# Proteins near the titin Z-disc region in adult mouse quadriceps, identified by in vivo BioID

Knock-in mice carry the E. coli biotin ligase BirA (BioID) inserted into titin at the junction of its Z-disc and I-band regions, so proteins close to that part of titin become biotinylated in living muscle. The mice received extra biotin in their drinking water. Quadriceps from adult male knock-in and wild-type mice were lysed and biotinylated proteins captured on streptavidin beads, and the two genotypes are compared. Wild-type pull-downs show what binds the beads or carries endogenous biotin without the ligase.

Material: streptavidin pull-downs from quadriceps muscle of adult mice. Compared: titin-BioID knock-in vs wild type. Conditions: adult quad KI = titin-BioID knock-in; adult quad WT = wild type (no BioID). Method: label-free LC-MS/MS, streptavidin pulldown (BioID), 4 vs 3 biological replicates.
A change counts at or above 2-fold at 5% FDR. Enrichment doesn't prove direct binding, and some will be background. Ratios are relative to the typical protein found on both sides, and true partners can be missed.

Of 519 proteins compared, 21 were enriched.

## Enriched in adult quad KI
• Dual specificity mitogen-activated protein kinase kinase 3 (Map2k3) [15×, 4/4 agree]
• Myopalladin (Mypn) [12×, 4/4 agree]
• Telethonin (Tcap) [10×, 4/4 agree]
• Nebulin-related-anchoring protein (Nrap) [7.7×, 4/4 agree]
• T-complex protein 1 subunit epsilon (Cct5) [7.1×, 4/4 agree]
• LIM and cysteine-rich domains protein 1 (Lmcd1) [6.9×, 4/4 agree]
• Myomesin-3 (Myom3) [6.9×, 4/4 agree]
• Bifunctional glutamate/proline--tRNA ligase (Eprs1) [6.7×, 4/4 agree]
• Cytoplasmic dynein 1 heavy chain 1 (Dync1h1) [6.5×, 4/4 agree]
• Heat shock protein beta-7 (Hspb7) [6.5×, 4/4 agree]
• Dystrophin (Dmd) [6.4×, 4/4 agree]
• Filamin-C (Flnc) [5.4×, 4/4 agree]
• Nicotinamide phosphoribosyltransferase (Nampt) [5.3×, 4/4 agree]
• Endoplasmic reticulum chaperone BiP (Hspa5) [4.9×, 4/4 agree]
• Striated muscle-specific serine/threonine-protein kinase (Speg) [4.6×, 4/4 agree]
• Heat shock protein beta-1 (Hspb1) [3.9×, 4/4 agree]
• Pyruvate dehydrogenase E1 component subunit beta, mitochondrial (Pdhb) [3.7×, 4/4 agree]
• GTP-binding nuclear protein Ran (Ran) [3.1×, 4/4 agree]
• PDZ and LIM domain protein 3 (Pdlim3) [2.8×, 4/4 agree]
• Obscurin (Obscn) [2.5×, 4/4 agree]
• Alpha-crystallin B chain (Cryab) [2.4×, 4/4 agree]

Many of the most enriched proteins are known Z-disc or sarcomere-associated components, including telethonin, myopalladin, Nrap, filamin-C, Pdlim3, Lmcd1, Speg and obscurin, along with the small heat shock proteins Hspb7, Hspb1 and alpha-crystallin B. The only control is wild-type tissue, with no ligase-only or off-sarcomere BioID control, so some enriched proteins such as the chaperonin subunit Cct5, BiP or the tRNA ligase Eprs1 may be general BioID labelling or nonspecific binders rather than specific titin neighbours.